## BDH1, 3-hydroxybutyrate dehydrogenase, type 1 in Equus caballus [ENSECAP00000003563]

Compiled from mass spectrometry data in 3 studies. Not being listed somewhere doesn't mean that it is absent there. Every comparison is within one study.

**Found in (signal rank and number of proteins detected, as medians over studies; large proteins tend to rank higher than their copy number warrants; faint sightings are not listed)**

- right ventricle [#200 of 4600 (1 study)]
- left atrium [#270 of 3100 (3 studies, 240 to 560)]
- left ventricle [#320 of 3600 (2 studies, 190 to 450)]
- right atrium [#380 of 3900 (2 studies, 280 to 470)]